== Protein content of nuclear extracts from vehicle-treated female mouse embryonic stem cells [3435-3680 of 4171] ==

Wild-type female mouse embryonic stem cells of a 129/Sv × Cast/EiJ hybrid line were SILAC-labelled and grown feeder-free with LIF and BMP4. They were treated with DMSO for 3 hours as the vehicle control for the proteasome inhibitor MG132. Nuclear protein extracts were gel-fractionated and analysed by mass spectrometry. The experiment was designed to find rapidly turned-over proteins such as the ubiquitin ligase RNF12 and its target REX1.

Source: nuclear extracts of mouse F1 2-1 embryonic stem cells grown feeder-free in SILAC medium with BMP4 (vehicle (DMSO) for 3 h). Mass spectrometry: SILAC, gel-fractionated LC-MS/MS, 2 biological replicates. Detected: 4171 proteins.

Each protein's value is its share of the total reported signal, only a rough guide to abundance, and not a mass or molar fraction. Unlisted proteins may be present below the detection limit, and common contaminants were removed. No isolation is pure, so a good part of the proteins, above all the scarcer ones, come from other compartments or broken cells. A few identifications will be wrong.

Rank,Gene name,Name,Share (ppm),Seen in,Usual location
3435,Tsen15,tRNA-splicing endonuclease subunit Sen15,2.6,2/2,nucleus and nucleolus
3436,Znf598,E3 ubiquitin-protein ligase ZNF598,2.6,2/2,cytoplasm and cytosol
3437,Gmppa,Mannose-1-phosphate guanylyltransferase regulatory subunit alpha,2.6,2/2,cytoplasm
3438,Ufm1,Ubiquitin-fold modifier 1,2.6,2/2,nucleus and cytoplasm
3439,Acadvl,"Very long-chain specific acyl-CoA dehydrogenase, mitochondrial",2.6,2/2,mitochondrion
3440,Phf5a,PHD finger-like domain-containing protein 5A,2.6,2/2,nucleus
3441,Znf655,Zinc finger protein 655,2.6,2/2,nucleus
3442,Chmp4b,Charged multivesicular body protein 4b,2.6,2/2,cytoplasm and cytosol
3443,Lman1,Protein ERGIC-53,2.6,2/2,endoplasmic reticulum and Golgi
3444,Ncam1,Neural cell adhesion molecule 1,2.6,2/2,cell membrane
3445,Ist1,IST1 homolog,2.6,2/2,cytoplasmic vesicle and cytoplasm
3446,Mnt,Max-binding protein MNT,2.6,2/2,nucleus
3447,Slc44a1,Choline transporter-like protein 1,2.6,2/2,cell membrane and mitochondrion
3448,Eif4ebp1,Eukaryotic translation initiation factor 4E-binding protein 1,2.6,2/2,cytoplasm and nucleus
3449,Ube2t,Ubiquitin-conjugating enzyme E2 T,2.6,2/2,nucleus
3450,Usp8,Ubiquitin carboxyl-terminal hydrolase 8,2.6,2/2,cytoplasm and nucleus
3451,Fdft1,Squalene synthase,2.5,2/2,endoplasmic reticulum
3452,Riok2,Serine/threonine-protein kinase RIO2,2.5,2/2,cytoplasm
3453,Atp6v0d1,V-type proton ATPase subunit d 1,2.5,2/2,membrane and lysosome
3454,Nr0b1,Nuclear receptor subfamily 0 group B member 1,2.5,2/2,nucleus and cytoplasm
3455,Vars2,"Valine--tRNA ligase, mitochondrial",2.5,2/2,mitochondrion
3456,Grsf1,G-rich sequence factor 1,2.5,2/2,mitochondrion
3457,Wdr55,WD repeat-containing protein 55,2.5,2/2,nucleus and nucleolus
3458,Edc3,Enhancer of mRNA-decapping protein 3,2.5,2/2,cytoplasm and p-body
3459,Rabl6,Rab-like protein 6,2.5,2/2,nucleus and cytoplasm
3460,Ccnc,Cyclin-C,2.5,1/2,nucleus
3461,Mrpl55,Large ribosomal subunit protein mL55,2.5,2/2,mitochondrion
3462,Sdcbp,Syntenin-1,2.5,2/2,cell junction and focal adhesion
3463,Esrra,Steroid hormone receptor ERR1,2.5,1/2,nucleus and cytoplasm
3464,Alkbh5,RNA demethylase ALKBH5,2.5,2/2,nucleus
3465,Dmrtc1c2,DMRT-like family C1c2,2.5,2/2,
3466,Ttc14,Tetratricopeptide repeat protein 14,2.5,2/2,
3467,Aamp,Angio-associated migratory cell protein,2.5,2/2,
3468,Thg1l,Probable tRNA(His) guanylyltransferase,2.5,2/2,cytoplasm and mitochondrion
3469,Rrp15,RRP15-like protein,2.5,2/2,
3470,Ptk2,Focal adhesion kinase 1,2.5,2/2,cell junction and focal adhesion
3471,Mrpl58,Large ribosomal subunit protein mL62,2.5,2/2,mitochondrion
3472,Ccdc88c,Protein Daple,2.5,2/2,cytoplasm and cell junction
3473,Urm1,Ubiquitin-related modifier 1,2.5,2/2,cytoplasm
3474,Fn3krp,Ketosamine-3-kinase,2.5,2/2,
3475,Slc7a5,Large neutral amino acids transporter small subunit 1,2.4,2/2,apical cell membrane and cell membrane
3476,Btg2,Protein BTG2,2.4,2/2,
3477,Diaph3,Protein diaphanous homolog 3,2.4,2/2,cytoplasm and nucleus
3478,Msh3,DNA mismatch repair protein Msh3,2.4,2/2,
3479,Gfpt1,Glutamine--fructose-6-phosphate aminotransferase [isomerizing] 1,2.4,2/2,
3480,RO60,RNA-binding protein Ro60,2.4,2/2,cytoplasm
3481,Atad1,Outer mitochondrial transmembrane helix translocase,2.4,2/2,mitochondrion and peroxisome
3482,Parp14,Protein mono-ADP-ribosyltransferase PARP14,2.4,1/2,nucleus and cytoplasm
3483,Osbpl1a,Oxysterol-binding protein-related protein 1,2.4,2/2,late endosome
3484,Tma7,Translation machinery-associated protein 7,2.4,2/2,
3485,Sparc,SPARC,2.4,2/2,secreted and extracellular space
3486,Setd2,Histone-lysine N-methyltransferase SETD2,2.4,2/2,nucleus and chromosome
3487,Trappc2l,Trafficking protein particle complex subunit 2-like protein,2.4,2/2,cytoplasm and perinuclear region
3488,Maoa,Amine oxidase [flavin-containing] A,2.4,2/2,mitochondrion
3489,Eri1,3'-5' exoribonuclease 1,2.4,2/2,cytoplasm and nucleus
3490,Supv3l1,"ATP-dependent RNA helicase SUPV3L1, mitochondrial",2.4,2/2,nucleus and mitochondrion
3491,Map7d2,MAP7 domain-containing protein 2,2.4,2/2,cytoplasm and cytoskeleton
3492,Max,Protein max,2.4,2/2,nucleus and cell projection
3493,Mepce,7SK snRNA methylphosphate capping enzyme,2.4,2/2,nucleus
3494,Birc5,Baculoviral IAP repeat-containing protein 5,2.3,2/2,cytoplasm and nucleus
3495,Erich1,Glutamate rich 1,2.3,2/2,
3496,Irf2bp1,Interferon regulatory factor 2-binding protein 1,2.3,2/2,nucleus
3497,Terf2,Telomeric repeat-binding factor 2,2.3,2/2,nucleus and chromosome
3498,Fbxo2,F-box only protein 2,2.3,2/2,cytoplasm and microsome membrane
3499,Sra1,Steroid receptor RNA activator 1,2.3,2/2,nucleus and cytoplasm
3500,Commd5,COMM domain-containing protein 5,2.3,2/2,nucleus and cytoplasm
3501,Dhrs4,Dehydrogenase/reductase SDR family member 4,2.3,2/2,peroxisome
3502,Tmed7,Transmembrane emp24 domain-containing protein 7,2.3,2/2,
3503,Pank4,4'-phosphopantetheine phosphatase,2.3,2/2,cytoplasm
3504,Hexim1,Protein HEXIM1,2.3,2/2,nucleus and cytoplasm
3505,Sh3bgrl2,SH3 domain-binding glutamic acid-rich-like protein 2,2.3,2/2,nucleus
3506,Zfyve21,Zinc finger FYVE domain-containing protein 21,2.3,2/2,cell junction and focal adhesion
3507,Jade1,Protein Jade-1,2.3,2/2,nucleus and chromosome
3508,Rere,Arginine-glutamic acid dipeptide repeats protein,2.3,1/2,nucleus and pml body
3509,Mcts2,Malignant T-cell-amplified sequence 2,2.3,2/2,cytoplasm
3510,Srpk2,SRSF protein kinase 2,2.3,2/2,cytoplasm and nucleus
3511,Kdm4b,Lysine-specific demethylase 4B,2.3,2/2,nucleus
3512,Dennd2b,DENN domain-containing protein 2B,2.3,2/2,cytoplasm and cell cortex
3513,Zdhhc13,Palmitoyltransferase ZDHHC13,2.3,2/2,Golgi and cytoplasmic vesicle membrane
3514,Blvra,Biliverdin reductase A,2.3,2/2,cytoplasm and cytosol
3515,Rwdd4,RWD domain-containing protein 4,2.3,2/2,
3516,Dhrs7b,Dehydrogenase/reductase SDR family member 7B,2.3,2/2,endoplasmic reticulum
3517,Fibp,Acidic fibroblast growth factor intracellular-binding protein,2.3,2/2,nucleus and endomembrane system
3518,Wwc2,Protein WWC2,2.3,2/2,cytoplasm and cytosol
3519,Vdac3,Non-selective voltage-gated ion channel VDAC3,2.3,2/2,mitochondrion and membrane
3520,Misp3,MISP family member 3,2.3,2/2,
3521,Ccnl1,Cyclin-L1,2.3,2/2,nucleus and nucleoplasm
3522,Znhit1,Zinc finger HIT domain-containing protein 1,2.3,2/2,nucleus
3523,Abcb1a/Abcb1b,ATP-dependent translocase ABCB1,2.2,2/2,cell membrane and apical cell membrane
3524,Dppa2,Developmental pluripotency-associated protein 2,2.2,2/2,nucleus
3525,Smarca1,SWI/SNF-related matrix-associated actin-dependent regulator of chromatin subfamily A member 1,2.2,2/2,nucleus
3526,Pygm,"Glycogen phosphorylase, muscle form",2.2,2/2,
3527,Hgs,Hepatocyte growth factor-regulated tyrosine kinase substrate,2.2,2/2,cytoplasm and early endosome membrane
3528,Dmd,Dystrophin,2.2,2/2,cell membrane and sarcolemma
3529,Lyrm7,Complex III assembly factor LYRM7,2.2,2/2,mitochondrion
3530,Dpysl4,Dihydropyrimidinase-related protein 4,2.2,2/2,cytoplasm
3531,Ifrd1,Interferon-related developmental regulator 1,2.2,2/2,
3532,Commd8,COMM domain-containing protein 8,2.2,2/2,cytoplasm and nucleus
3533,Mapk3,Mitogen-activated protein kinase 3,2.2,2/2,cytoplasm and nucleus
3534,Hpdl,4-hydroxyphenylpyruvate dioxygenase-like protein,2.2,2/2,mitochondrion
3535,Grb7,Growth factor receptor-bound protein 7,2.2,2/2,cytoplasm and cell projection
3536,Sgf29,SAGA-associated factor 29,2.2,2/2,nucleus
3537,Kifap3,Kinesin-associated protein 3,2.2,2/2,
3538,Heatr6,HEAT repeat-containing protein 6,2.2,2/2,
3539,Mia3,Transport and Golgi organization protein 1 homolog,2.2,2/2,endoplasmic reticulum
3540,Stau1,Double-stranded RNA-binding protein Staufen homolog 1,2.2,2/2,cytoplasm and rough endoplasmic reticulum
3541,Nthl1,Endonuclease III-like protein 1,2.2,1/2,nucleus and mitochondrion
3542,Mrpl20,Large ribosomal subunit protein bL20m,2.2,2/2,mitochondrion
3543,Phax,Phosphorylated adapter RNA export protein,2.2,2/2,nucleus and nucleoplasm
3544,Ddi2,Protein DDI1 homolog 2,2.2,2/2,cytoplasm and cytosol
3545,Gtf2h5,General transcription factor IIH subunit 5,2.2,2/2,nucleus and cytoplasm
3546,Rictor,Rapamycin-insensitive companion of mTOR,2.2,2/2,cell membrane and endoplasmic reticulum
3547,Jpt2,Jupiter microtubule associated homolog 2,2.1,2/2,cytoplasm and nucleus
3548,Acd,Adrenocortical dysplasia protein,2.1,2/2,nucleus and chromosome
3549,Vti1b,Vesicle transport through interaction with t-SNAREs homolog 1B,2.1,2/2,early endosome membrane and late endosome membrane
3550,Znf48,Zinc finger protein 48,2.1,2/2,nucleus
3551,Dmtn,Dematin,2.1,2/2,cytoplasm and cytosol
3552,Arrb2,Beta-arrestin-2,2.1,2/2,cytoplasm and nucleus
3553,Rnf14,E3 ubiquitin-protein ligase RNF14,2.1,2/2,cytoplasm and nucleus
3554,Dpp9,Dipeptidyl peptidase 9,2.1,2/2,cytoplasm and cytosol
3555,Ptges2,Prostaglandin E synthase 2,2.1,2/2,Golgi and nucleus
3556,Tgif1,Homeobox protein TGIF1,2.1,2/2,nucleus
3557,Zc3h14,Zinc finger CCCH domain-containing protein 14,2.1,2/2,nucleus
3558,Gls,"Glutaminase kidney isoform, mitochondrial",2.1,2/2,mitochondrion and cytoplasm
3559,Sphk2,Sphingosine kinase 2,2.1,2/2,lysosome and cytoplasm
3560,Med31,Mediator of RNA polymerase II transcription subunit 31,2.1,2/2,nucleus
3561,Dnajc6,Auxilin,2.1,2/2,cytoplasmic vesicle and clathrin-coated vesicle
3562,Tcea3,Transcription elongation factor A protein 3,2.1,2/2,nucleus
3563,Rad23a,UV excision repair protein RAD23 homolog A,2.1,1/2,nucleus
3564,Sac3d1,SAC3 domain-containing protein 1,2.1,1/2,cytoplasm and cytoskeleton
3565,Cdk5,Cyclin-dependent kinase 5,2.1,2/2,nucleus and cytoplasm
3566,Utp4,U3 small nucleolar RNA-associated protein 4 homolog,2.1,2/2,nucleus and nucleolus
3567,Zcchc3,Zinc finger CCHC domain-containing protein 3,2.1,2/2,cytoplasm
3568,Mark2,Serine/threonine-protein kinase MARK2,2.1,2/2,cell membrane and lateral cell membrane
3569,Atp1a3,Sodium/potassium-transporting ATPase subunit alpha-3,2.1,2/2,cell membrane
3570,Cdc40,Pre-mRNA-processing factor 17,2.1,2/2,nucleus
3571,Vamp7,Vesicle-associated membrane protein 7,2.1,2/2,cytoplasmic vesicle and secretory vesicle membrane
3572,Rngtt,mRNA-capping enzyme,2.1,2/2,nucleus
3573,Nomo1,BOS complex subunit NOMO1,2.1,2/2,endoplasmic reticulum
3574,Uqcrb,Cytochrome b-c1 complex subunit 7,2.1,2/2,mitochondrion
3575,H1-6,Histone H1t,2.1,2/2,nucleus and chromosome
3576,Mbtd1,MBT domain-containing protein 1,2.1,2/2,nucleus and chromosome
3577,Derl1,Derlin-1,2,1/2,endoplasmic reticulum
3578,Man2b1,Lysosomal alpha-mannosidase,2,2/2,lysosome
3579,DSCC1,Sister chromatid cohesion protein DCC1,2,2/2,nucleus
3580,Tead1,Transcriptional enhancer factor TEF-1,2,1/2,nucleus
3581,Bag3,BAG family molecular chaperone regulator 3,2,2/2,nucleus and cytoplasm
3582,Vps16,Vacuolar protein sorting-associated protein 16 homolog,2,2/2,late endosome membrane and lysosome
3583,Mipep,Mitochondrial intermediate peptidase,2,2/2,mitochondrion
3584,Ppfia1,Ppfia1 protein,2,2/2,
3585,Dad1,Dolichyl-diphosphooligosaccharide--protein glycosyltransferase subunit DAD1,2,2/2,endoplasmic reticulum
3586,Rapgef1,CRK SH3-binding GNRP,2,2/2,
3587,Dnajc24,DnaJ homolog subfamily C member 24,2,2/2,cytoplasm and cytoskeleton
3588,Dhx57,Putative ATP-dependent RNA helicase DHX57,2,2/2,
3589,Actr8,Actin-related protein 8,2,2/2,nucleus and chromosome
3590,Arid5b,AT-rich interactive domain-containing protein 5B,2,2/2,nucleus
3591,Ydjc,Carbohydrate deacetylase,2,2/2,
3592,Trio,Triple functional domain protein,2,1/2,cytoplasm and cell projection
3593,Chmp1a,Charged multivesicular body protein 1a,2,2/2,cytoplasm and endosome membrane
3594,Fam32a,Protein FAM32A,2,2/2,nucleus
3595,Dhcr24,Delta(24)-sterol reductase,2,1/2,endoplasmic reticulum and Golgi
3596,Gfer,FAD-linked sulfhydryl oxidase ALR,2,2/2,mitochondrion
3597,Mrps10,Small ribosomal subunit protein uS10m,2,2/2,mitochondrion
3598,Mindy3,Ubiquitin carboxyl-terminal hydrolase MINDY-3,2,2/2,nucleus
3599,Proser1,Proline and serine-rich protein 1,2,2/2,
3600,Mcf2,Mcf.2 transforming sequence,1.9,2/2,
3601,Hmgxb4,High mobility group protein 2-like 1,1.9,1/2,
3602,Smg6,Telomerase-binding protein EST1A,1.9,2/2,nucleus and nucleolus
3603,Tmem87a,Transmembrane protein 87A,1.9,2/2,cell membrane and Golgi
3604,Mtif3,"Translation initiation factor IF-3, mitochondrial",1.9,2/2,mitochondrion
3605,Nol7,U3 small nucleolar RNA-associated protein NOL7,1.9,2/2,nucleus and nucleolus
3606,Ncbp3,Nuclear cap-binding protein subunit 3,1.9,2/2,nucleus and cytoplasm
3607,Mrpl15,Large ribosomal subunit protein uL15m,1.9,2/2,mitochondrion
3608,Utp3,Something about silencing protein 10,1.9,1/2,nucleus and nucleolus
3609,Kat8,Histone acetyltransferase KAT8,1.9,1/2,nucleus and chromosome
3610,Kansl1,KAT8 regulatory NSL complex subunit 1,1.9,2/2,nucleus and chromosome
3611,Slfn8,Schlafen family member 8,1.9,2/2,cytoplasm
3612,Abcb7,"Iron-sulfur clusters transporter ABCB7, mitochondrial",1.9,2/2,mitochondrion
3613,Itpka,Inositol-trisphosphate 3-kinase A,1.9,2/2,cytoplasm and cytoskeleton
3614,Esyt1,Extended synaptotagmin-1,1.9,1/2,endoplasmic reticulum and cell membrane
3615,Anapc15,Anaphase-promoting complex subunit 15,1.9,2/2,
3616,Kifbp,KIF-binding protein,1.9,1/2,cytoplasm and cytoskeleton
3617,Znf710/Znf366,Zinc finger protein 710,1.9,2/2,nucleus
3618,Clasrp,CLK4-associating serine/arginine rich protein,1.9,2/2,nucleus and nucleoplasm
3619,Daxx,Death domain-associated protein 6,1.9,1/2,cytoplasm and nucleus
3620,Kctd17,Potassium channel tetramerisation domain containing 17,1.9,2/2,
3621,Dip2b,Disco-interacting protein 2 homolog B,1.9,2/2,cell projection and dendrite
3622,Exoc3,Exocyst complex component 3,1.9,2/2,cytoplasm and perinuclear region
3623,Mrps7,Small ribosomal subunit protein uS7m,1.9,2/2,mitochondrion
3624,Cdan1,Codanin-1,1.9,2/2,cytoplasm and nucleus
3625,Capg,Macrophage-capping protein,1.8,2/2,nucleus and cytoplasm
3626,Cactin,Splicing factor Cactin,1.8,2/2,nucleus and cytoplasm
3627,Lnpep,Leucyl-cystinyl aminopeptidase,1.8,2/2,cell membrane and endomembrane system
3628,Fanca,Fanconi anemia group A protein homolog,1.8,2/2,nucleus and cytoplasm
3629,Lamtor2,Ragulator complex protein LAMTOR2,1.8,2/2,late endosome membrane and lysosome
3630,Mkln1,Muskelin,1.8,2/2,cytoplasm and cytosol
3631,Cdca5,Sororin,1.8,2/2,nucleus and chromosome
3632,Msantd2,Myb/SANT-like DNA-binding domain-containing protein 2,1.8,2/2,
3633,Zranb2,Zinc finger Ran-binding domain-containing protein 2,1.8,2/2,nucleus
3634,Psap,Prosaposin,1.8,2/2,secreted and lysosome
3635,Reps1,RalBP1-associated Eps domain-containing protein 1,1.8,2/2,membrane and clathrin-coated pit
3636,Prkcd,Protein kinase C delta type,1.8,2/2,cytoplasm and perinuclear region
3637,Ca13,Carbonic anhydrase 13,1.8,2/2,
3638,Ralgapb,Ral GTPase-activating protein subunit beta,1.8,2/2,
3639,Fam91a1,Protein FAM91A1,1.8,2/2,Golgi and cytoplasmic vesicle
3640,Creld2,Protein disulfide isomerase Creld2,1.8,2/2,endoplasmic reticulum
3641,Rock1,Rho-associated protein kinase 1,1.8,2/2,cytoplasm and cytoskeleton
3642,Smg9,Nonsense-mediated mRNA decay factor SMG9,1.8,2/2,
3643,Khdc3,KH domain-containing protein 3,1.8,2/2,cytoplasm and cell cortex
3644,Aim2,Interferon-inducible protein AIM2,1.8,2/2,cytoplasm and inflammasome
3645,Wdr48,WD repeat-containing protein 48,1.8,2/2,nucleus and cytoplasm
3646,Smad4,Mothers against decapentaplegic homolog 4,1.8,2/2,cytoplasm and nucleus
3647,Med6,Mediator of RNA polymerase II transcription subunit 6,1.8,2/2,nucleus
3648,Tsc2,Tuberin,1.8,2/2,lysosome and cytoplasm
3649,Padi2,Protein-arginine deiminase type-2,1.8,2/2,cytoplasm
3650,Arl6ip4,ADP-ribosylation factor-like protein 6-interacting protein 4,1.8,1/2,nucleus and nucleolus
3651,Rps19bp1,Active regulator of SIRT1,1.8,2/2,nucleus and nucleolus
3652,Cenpx,Centromere protein X,1.8,2/2,nucleus and chromosome
3653,Adat2,tRNA-specific adenosine deaminase 2,1.8,1/2,
3654,Adprm,Manganese-dependent ADP-ribose/CDP-alcohol diphosphatase,1.7,2/2,
3655,Stt3b,Dolichyl-diphosphooligosaccharide--protein glycosyltransferase subunit STT3B,1.7,1/2,endoplasmic reticulum
3656,Papss1,Bifunctional 3'-phosphoadenosine 5'-phosphosulfate synthase 1,1.7,2/2,
3657,Dmac2,Distal membrane-arm assembly complex protein 2,1.7,2/2,mitochondrion
3658,Stat1,Signal transducer and activator of transcription 1,1.7,1/2,cytoplasm and nucleus
3659,Nccrp1,F-box only protein 50,1.7,2/2,cytoplasm
3660,Mrpl40,Large ribosomal subunit protein mL40,1.7,2/2,mitochondrion
3661,Fryl,FRY like transcription coactivator,1.7,2/2,
3662,Hmbox1,Homeobox-containing protein 1,1.7,2/2,nucleus and cytoplasm
3663,Acsl4,Long-chain-fatty-acid--CoA ligase 4,1.7,2/2,mitochondrion and peroxisome
3664,Slc25a11,Mitochondrial 2-oxoglutarate/malate carrier protein,1.7,2/2,mitochondrion
3665,Mtmr9,Myotubularin-related protein 9,1.7,2/2,cytoplasm and cell projection
3666,Prdm10,PR domain zinc finger protein 10,1.7,2/2,nucleus
3667,Dhx33,ATP-dependent RNA helicase DHX33,1.7,2/2,nucleus and nucleolus
3668,Nbeal2,Neurobeachin-like protein 2,1.7,2/2,endoplasmic reticulum
3669,Taf7,Transcription initiation factor TFIID subunit 7,1.7,2/2,nucleus
3670,Ppp2r2d,Serine/threonine-protein phosphatase 2A 55 kDa regulatory subunit B delta isoform,1.7,2/2,cytoplasm
3671,Mrpl10,Large ribosomal subunit protein uL10m,1.7,2/2,mitochondrion
3672,Man2c1,Alpha-mannosidase 2C1,1.7,2/2,cytoplasm
3673,Sord,Sorbitol dehydrogenase,1.7,2/2,mitochondrion and cell projection
3674,Trir,Telomerase RNA component interacting RNase,1.7,2/2,
3675,Nkrf,NF-kappa-B-repressing factor,1.7,2/2,nucleus and nucleolus
3676,Strn4,Striatin-4,1.7,2/2,cytoplasm and membrane
3677,Smarcc2,SWI/SNF complex subunit SMARCC2,1.7,2/2,nucleus
3678,Anapc10,Anaphase-promoting complex subunit 10,1.7,2/2,
3679,Elp6,Elongator complex protein 6,1.6,2/2,cytoplasm and nucleus
3680,Ergic1,Endoplasmic reticulum-Golgi intermediate compartment protein 1,1.6,1/2,endoplasmic reticulum and Golgi